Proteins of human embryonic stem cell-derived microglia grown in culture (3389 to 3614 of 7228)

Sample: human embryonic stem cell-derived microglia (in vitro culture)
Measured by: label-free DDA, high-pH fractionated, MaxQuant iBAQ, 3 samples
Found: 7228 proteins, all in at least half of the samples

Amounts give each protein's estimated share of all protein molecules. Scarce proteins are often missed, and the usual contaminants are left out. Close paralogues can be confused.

| rank | gene | protein name | amount (ppm) |
| --- | --- | --- | --- |
| 3389 | TOP2B | DNA topoisomerase 2-beta | 14 |
| 3390 | CMTM7 | CKLF-like MARVEL transmembrane domain-containing protein 7 | 14 |
| 3391 | MTMR14 | Phosphatidylinositol-3,5-bisphosphate 3-phosphatase MTMR14 | 14 |
| 3392 | PECR | Peroxisomal trans-2-enoyl-CoA reductase | 14 |
| 3393 | PPIL4 | Peptidyl-prolyl cis-trans isomerase-like 4 | 14 |
| 3394 | CCDC25 | Coiled-coil domain-containing protein 25 | 14 |
| 3395 | THUMPD3 | tRNA (guanine(6)-N(2))-methyltransferase THUMP3 | 14 |
| 3396 | MRPL1 | Large ribosomal subunit protein uL1m | 14 |
| 3397 | PSTPIP1 | Proline-serine-threonine phosphatase-interacting protein 1 | 14 |
| 3398 | PLEKHA2 | Pleckstrin homology domain-containing family A member 2 | 14 |
| 3399 | YY1 | Transcriptional repressor protein YY1 | 14 |
| 3400 | HECTD1 | E3 ubiquitin-protein ligase HECTD1 | 14 |
| 3401 | REPS1 | RalBP1-associated Eps domain-containing protein 1 | 14 |
| 3402 | PPFIA1 | Liprin-alpha-1 | 14 |
| 3403 | TRIM23 | E3 ubiquitin-protein ligase TRIM23 | 14 |
| 3404 | MRPL46 | Large ribosomal subunit protein mL46 | 14 |
| 3405 | CSTF2 | Cleavage stimulation factor subunit 2 | 14 |
| 3406 | AFDN | Afadin | 14 |
| 3407 | DNAJA3 | DnaJ homolog subfamily A member 3, mitochondrial | 14 |
| 3408 | SDS | L-serine dehydratase/L-threonine deaminase | 14 |
| 3409 | STX10 | Syntaxin-10 | 14 |
| 3410 | CKB | Creatine kinase B-type | 14 |
| 3411 | LHFPL2 | LHFPL tetraspan subfamily member 2 protein | 14 |
| 3412 | ATXN10 | Ataxin-10 | 14 |
| 3413 | HSD17B8 | (3R)-3-hydroxyacyl-CoA dehydrogenase | 14 |
| 3414 | PAAF1 | Proteasomal ATPase-associated factor 1 | 14 |
| 3415 | TTC9C | Tetratricopeptide repeat protein 9C | 14 |
| 3416 | GTPBP1 | GTP-binding protein 1 | 14 |
| 3417 | OXCT1 | Succinyl-CoA:3-ketoacid coenzyme A transferase 1, mitochondrial | 14 |
| 3418 | USP4 | Ubiquitin carboxyl-terminal hydrolase 4 | 14 |
| 3419 | RAMAC | RNA guanine-N7 methyltransferase activating subunit | 14 |
| 3420 | CASP8 | Caspase-8 | 14 |
| 3421 | GALNT12 | Polypeptide N-acetylgalactosaminyltransferase 12 | 14 |
| 3422 | NUCKS1 | Nuclear ubiquitous casein and cyclin-dependent kinase substrate 1 | 14 |
| 3423 | CLNS1A | Methylosome subunit pICln | 14 |
| 3424 | SOWAHD | Ankyrin repeat domain-containing protein SOWAHD | 14 |
| 3425 | MGAT2 | Alpha-1,6-mannosyl-glycoprotein 2-beta-N-acetylglucosaminyltransferase | 14 |
| 3426 | GK2 | Glycerol kinase 2 | 14 |
| 3427 | MTMR6 | Phosphatidylinositol-3,5-bisphosphate 3-phosphatase MTMR6 | 14 |
| 3428 | IPCEF1/CNK3/IPCEF1 | Interactor protein for cytohesin exchange factors 1 | 14 |
| 3429 | CNOT9 | CCR4-NOT transcription complex subunit 9 | 14 |
| 3430 | ILKAP | Integrin-linked kinase-associated serine/threonine phosphatase 2C | 14 |
| 3431 | NDUFAF2 | NADH dehydrogenase [ubiquinone] 1 alpha subcomplex assembly factor 2 | 14 |
| 3432 | ERO1B | ERO1-like protein beta | 14 |
| 3433 | POLR1C | DNA-directed RNA polymerases I and III subunit RPAC1 | 14 |
| 3434 | FAR1 | Fatty acyl-CoA reductase 1 | 14 |
| 3435 | RASSF5 | Ras association domain-containing protein 5 | 14 |
| 3436 | ELP1 | Elongator complex protein 1 | 14 |
| 3437 | NEU1 | Sialidase-1 | 14 |
| 3438 | MAPK9 | Mitogen-activated protein kinase 9 | 14 |
| 3439 | PRPF38A | Pre-mRNA-splicing factor 38A | 14 |
| 3440 | DOCK11 | Dedicator of cytokinesis protein 11 | 14 |
| 3441 | HAT1 | Histone acetyltransferase type B catalytic subunit | 14 |
| 3442 | RAD21 | Double-strand-break repair protein rad21 homolog | 14 |
| 3443 | MOV10 | Helicase MOV-10 | 14 |
| 3444 | FLT1 | Vascular endothelial growth factor receptor 1 | 14 |
| 3445 | TMEM164 | Transmembrane protein 164 | 14 |
| 3446 | TOMM40L | Mitochondrial import receptor subunit TOM40B | 14 |
| 3447 | ALDH6A1 | Methylmalonate-semialdehyde/malonate-semialdehyde dehydrogenase [acylating], mitochondrial | 14 |
| 3448 | CPM | Carboxypeptidase M | 14 |
| 3449 | RABGAP1 | Rab GTPase-activating protein 1 | 14 |
| 3450 | LARS2 | Leucine--tRNA ligase, mitochondrial | 14 |
| 3451 | UBE2Q1 | Ubiquitin-conjugating enzyme E2 Q1 | 14 |
| 3452 | MRPL39 | Large ribosomal subunit protein mL39 | 14 |
| 3453 | GPCPD1 | Glycerophosphocholine phosphodiesterase GPCPD1 | 14 |
| 3454 | GIT1 | ARF GTPase-activating protein GIT1 | 14 |
| 3455 | CHURC1 | Protein Churchill | 14 |
| 3456 | Q6ZSR9 | Uncharacterized protein FLJ45252 | 14 |
| 3457 | NCK2 | Cytoplasmic protein NCK2 | 14 |
| 3458 | PRPF38B | Pre-mRNA-splicing factor 38B | 14 |
| 3459 | VIPAS39 | Spermatogenesis-defective protein 39 homolog | 14 |
| 3460 | ADAM17 | Disintegrin and metalloproteinase domain-containing protein 17 | 14 |
| 3461 | MYO5A | Unconventional myosin-Va | 14 |
| 3462 | CDK2 | Cyclin-dependent kinase 2 | 14 |
| 3463 | POP7 | Ribonuclease P protein subunit p20 | 14 |
| 3464 | CCDC12 | Coiled-coil domain-containing protein 12 | 14 |
| 3465 | CCNK | Cyclin-K | 14 |
| 3466 | PIK3R4 | Phosphoinositide 3-kinase regulatory subunit 4 | 14 |
| 3467 | MRPL47 | Large ribosomal subunit protein uL29m | 14 |
| 3468 | HACD2 | Very-long-chain (3R)-3-hydroxyacyl-CoA dehydratase 2 | 14 |
| 3469 | ULK3 | Serine/threonine-protein kinase ULK3 | 14 |
| 3470 | KRT19 | Keratin, type I cytoskeletal 19 | 14 |
| 3471 | FADD | FAS-associated death domain protein | 14 |
| 3472 | NEK6 | Serine/threonine-protein kinase Nek6 | 14 |
| 3473 | PAG1 | Phosphoprotein associated with glycosphingolipid-enriched microdomains 1 | 14 |
| 3474 | TK2 | Thymidine kinase 2, mitochondrial | 13 |
| 3475 | SIGLEC1 | Sialoadhesin | 13 |
| 3476 | EML3 | Echinoderm microtubule-associated protein-like 3 | 13 |
| 3477 | CDK11B | Cyclin-dependent kinase 11B | 13 |
| 3478 | RRP12 | RRP12-like protein | 13 |
| 3479 | TMX4 | Thioredoxin-related transmembrane protein 4 | 13 |
| 3480 | ABHD6 | Monoacylglycerol lipase ABHD6 | 13 |
| 3481 | HAPLN4 | Hyaluronan and proteoglycan link protein 4 | 13 |
| 3482 | FN1 | Fibronectin | 13 |
| 3483 | PARP4 | Protein mono-ADP-ribosyltransferase PARP4 | 13 |
| 3484 | RRP1B | Ribosomal RNA processing protein 1 homolog B | 13 |
| 3485 | SF3B4 | Splicing factor 3B subunit 4 | 13 |
| 3486 | ACBD5 | Acyl-CoA-binding domain-containing protein 5 | 13 |
| 3487 | DECR2 | Peroxisomal 2,4-dienoyl-CoA reductase [(3E)-enoyl-CoA-producing] | 13 |
| 3488 | NHLRC2 | NHL repeat-containing protein 2 | 13 |
| 3489 | SP100 | Nuclear autoantigen Sp-100 | 13 |
| 3490 | ARMC6 | Armadillo repeat-containing protein 6 | 13 |
| 3491 | XIAP | E3 ubiquitin-protein ligase XIAP | 13 |
| 3492 | SFT2D2 | Vesicle transport protein SFT2B | 13 |
| 3493 | TBC1D4 | TBC1 domain family member 4 | 13 |
| 3494 | PPTC7 | Protein phosphatase PTC7 homolog | 13 |
| 3495 | SLC35B2 | Adenosine 3'-phospho 5'-phosphosulfate transporter 1 | 13 |
| 3496 | GMPR | GMP reductase 1 | 13 |
| 3497 | SMAD2 | Mothers against decapentaplegic homolog 2 | 13 |
| 3498 | C11orf68 | UPF0696 protein C11orf68 | 13 |
| 3499 | DCAF7 | DDB1- and CUL4-associated factor 7 | 13 |
| 3500 | DRAP1 | Dr1-associated corepressor | 13 |
| 3501 | MCOLN1 | Mucolipin-1 | 13 |
| 3502 | MRE11 | Double-strand break repair protein MRE11 | 13 |
| 3503 | SIAE | Sialate O-acetylesterase | 13 |
| 3504 | UBE4A | Ubiquitin conjugation factor E4 A | 13 |
| 3505 | NOL9 | Polynucleotide 5'-hydroxyl-kinase NOL9 | 13 |
| 3506 | CDC42BPB | Serine/threonine-protein kinase MRCK beta | 13 |
| 3507 | CHUK | Inhibitor of nuclear factor kappa-B kinase subunit alpha | 13 |
| 3508 | RBM42 | RNA-binding protein 42 | 13 |
| 3509 | SARS2 | Serine--tRNA ligase, mitochondrial | 13 |
| 3510 | SERINC1 | Serine incorporator 1 | 13 |
| 3511 | RHOF | Rho-related GTP-binding protein RhoF | 13 |
| 3512 | HEATR3 | HEAT repeat-containing protein 3 | 13 |
| 3513 | NUDCD1 | NudC domain-containing protein 1 | 13 |
| 3514 | HSD3B7 | 3 beta-hydroxysteroid dehydrogenase type 7 | 13 |
| 3515 | TBC1D23 | TBC1 domain family member 23 | 13 |
| 3516 | WBP11 | WW domain-binding protein 11 | 13 |
| 3517 | ADAM28 | Disintegrin and metalloproteinase domain-containing protein 28 | 13 |
| 3518 | TMA16 | Translation machinery-associated protein 16 | 13 |
| 3519 | RNPS1 | RNA-binding protein with serine-rich domain 1 | 13 |
| 3520 | SFXN4 | Sideroflexin-4 | 13 |
| 3521 | RIMOC1 | RAB7A-interacting MON1-CCZ1 complex subunit 1 | 13 |
| 3522 | IGLL5/IGLC1 | Immunoglobulin lambda-1 light chain | 13 |
| 3523 | TANK | TRAF family member-associated NF-kappa-B activator | 13 |
| 3524 | UBFD1 | Ubiquitin domain-containing protein UBFD1 | 13 |
| 3525 | SMPDL3A | Cyclic GMP-AMP phosphodiesterase SMPDL3A | 13 |
| 3526 | CHCHD7 | Coiled-coil-helix-coiled-coil-helix domain-containing protein 7 | 13 |
| 3527 | ANOS1 | Anosmin-1 | 13 |
| 3528 | NOLC1 | Nucleolar and coiled-body phosphoprotein 1 | 13 |
| 3529 | GPR34 | Probable G-protein coupled receptor 34 | 13 |
| 3530 | PPIP5K2 | Inositol hexakisphosphate and diphosphoinositol-pentakisphosphate kinase 2 | 13 |
| 3531 | ATG16L1 | Autophagy-related protein 16-1 | 13 |
| 3532 | FAM114A1 | Protein NOXP20 | 13 |
| 3533 | CD99L2 | CD99 antigen-like protein 2 | 13 |
| 3534 | DHX30 | ATP-dependent RNA helicase DHX30 | 13 |
| 3535 | PDPK1/PDPK2P | 3-phosphoinositide-dependent protein kinase 1 | 13 |
| 3536 | UNC93B1 | Protein unc-93 homolog B1 | 13 |
| 3537 | PPOX | Protoporphyrinogen oxidase | 13 |
| 3538 | CBR4 | 3-oxoacyl-[acyl-carrier-protein] reductase | 13 |
| 3539 | TMLHE | Trimethyllysine dioxygenase, mitochondrial | 13 |
| 3540 | MRPL10 | Large ribosomal subunit protein uL10m | 13 |
| 3541 | GALC | Galactocerebrosidase | 13 |
| 3542 | ANKRD11 | Ankyrin repeat domain-containing protein 11 | 13 |
| 3543 | RMDN2 | Regulator of microtubule dynamics protein 2 | 13 |
| 3544 | PIK3CG | Phosphatidylinositol 4,5-bisphosphate 3-kinase catalytic subunit gamma isoform | 13 |
| 3545 | RAB33B | Ras-related protein Rab-33B | 13 |
| 3546 | YBEY | Endoribonuclease YbeY | 13 |
| 3547 | DDB2 | DNA damage-binding protein 2 | 13 |
| 3548 | NAT10 | RNA cytidine acetyltransferase | 13 |
| 3549 | TRIM38 | E3 ubiquitin-protein ligase TRIM38 | 13 |
| 3550 | CFAP20 | Cilia- and flagella-associated protein 20 | 13 |
| 3551 | SKIC3 | Superkiller complex protein 3 | 13 |
| 3552 | AARS2 | Alanine--tRNA ligase, mitochondrial | 13 |
| 3553 | LTB4R | Leukotriene B4 receptor 1 | 13 |
| 3554 | MKRN2 | E3 ubiquitin-protein ligase makorin-2 | 13 |
| 3555 | CNOT3 | CCR4-NOT transcription complex subunit 3 | 13 |
| 3556 | SEC24A | Protein transport protein Sec24A | 13 |
| 3557 | TAGLN | Transgelin | 13 |
| 3558 | WDR7 | WD repeat-containing protein 7 | 13 |
| 3559 | ABCF2 | ATP-binding cassette sub-family F member 2 | 13 |
| 3560 | THTPA | Thiamine-triphosphatase | 13 |
| 3561 | IL16 | Pro-interleukin-16 | 13 |
| 3562 | AGO1 | Protein argonaute-1 | 13 |
| 3563 | CYB5R4 | Cytochrome b5 reductase 4 | 13 |
| 3564 | VPS50 | Syndetin | 13 |
| 3565 | NR3C1 | Glucocorticoid receptor | 13 |
| 3566 | GNPAT | Dihydroxyacetone phosphate acyltransferase | 13 |
| 3567 | GGA3 | ADP-ribosylation factor-binding protein GGA3 | 13 |
| 3568 | ABCB10 | ATP-binding cassette sub-family B member 10, mitochondrial | 13 |
| 3569 | MCM2 | DNA replication licensing factor MCM2 | 13 |
| 3570 | MFAP1 | Microfibrillar-associated protein 1 | 13 |
| 3571 | TRIP12 | E3 ubiquitin-protein ligase TRIP12 | 13 |
| 3572 | PIP4K2B | Phosphatidylinositol 5-phosphate 4-kinase type-2 beta | 12 |
| 3573 | MICU2 | Calcium uptake protein 2, mitochondrial | 12 |
| 3574 | PHLDA3 | Pleckstrin homology-like domain family A member 3 | 12 |
| 3575 | LAGE3 | EKC/KEOPS complex subunit LAGE3 | 12 |
| 3576 | POLR2A | DNA-directed RNA polymerase II subunit RPB1 | 12 |
| 3577 | OCRL | Inositol polyphosphate 5-phosphatase OCRL | 12 |
| 3578 | RAB27A | Ras-related protein Rab-27A | 12 |
| 3579 | ACSS1 | Acetyl-coenzyme A synthetase 2-like, mitochondrial | 12 |
| 3580 | EMC10 | ER membrane protein complex subunit 10 | 12 |
| 3581 | PLS1 | Plastin-1 | 12 |
| 3582 | ARMH3 | Armadillo-like helical domain-containing protein 3 | 12 |
| 3583 | ACYP1 | Acylphosphatase-1 | 12 |
| 3584 | ARHGAP27 | Rho GTPase-activating protein 27 | 12 |
| 3585 | MARK2 | Serine/threonine-protein kinase MARK2 | 12 |
| 3586 | JMJD6 | Bifunctional arginine demethylase and lysyl-hydroxylase JMJD6 | 12 |
| 3587 | DPF2 | Zinc finger protein ubi-d4 | 12 |
| 3588 | RAB2B | Ras-related protein Rab-2B | 12 |
| 3589 | FGD2 | FYVE, RhoGEF and PH domain-containing protein 2 | 12 |
| 3590 | CARD9 | Caspase recruitment domain-containing protein 9 | 12 |
| 3591 | MACROH2A2 | Core histone macro-H2A.2 | 12 |
| 3592 | PTTG1IP | Pituitary tumor-transforming gene 1 protein-interacting protein | 12 |
| 3593 | RIOX1 | Ribosomal oxygenase 1 | 12 |
| 3594 | NUDT4 | Diphosphoinositol polyphosphate phosphohydrolase 2 | 12 |
| 3595 | DENND4B | DENN domain-containing protein 4B | 12 |
| 3596 | SMG9 | Nonsense-mediated mRNA decay factor SMG9 | 12 |
| 3597 | NECTIN2 | Nectin-2 | 12 |
| 3598 | PRXL2B | Prostamide/prostaglandin F synthase | 12 |
| 3599 | PDPR | Pyruvate dehydrogenase phosphatase regulatory subunit, mitochondrial | 12 |
| 3600 | FXR2 | RNA-binding protein FXR2 | 12 |
| 3601 | PEX19 | Peroxisomal biogenesis factor 19 | 12 |
| 3602 | CORO2A | Coronin-2A | 12 |
| 3603 | SLC12A7 | Solute carrier family 12 member 7 | 12 |
| 3604 | ST6GAL1 | Beta-galactoside alpha-2,6-sialyltransferase 1 | 12 |
| 3605 | LRRC8C | Volume-regulated anion channel subunit LRRC8C | 12 |
| 3606 | ASCC1 | Activating signal cointegrator 1 complex subunit 1 | 12 |
| 3607 | SMARCD2 | SWI/SNF-related matrix-associated actin-dependent regulator of chromatin subfamily D member 2 | 12 |
| 3608 | HPGD | 15-hydroxyprostaglandin dehydrogenase [NAD(+)] | 12 |
| 3609 | LIMD1 | LIM domain-containing protein 1 | 12 |
| 3610 | MYO1G | Unconventional myosin-Ig | 12 |
| 3611 | NQO2 | Ribosyldihydronicotinamide dehydrogenase [quinone] | 12 |
| 3612 | ORAI1 | Calcium release-activated calcium channel protein 1 | 12 |
| 3613 | BPNT2 | Golgi-resident adenosine 3',5'-bisphosphate 3'-phosphatase | 12 |
| 3614 | HPS6 | BLOC-2 complex member HPS6 | 12 |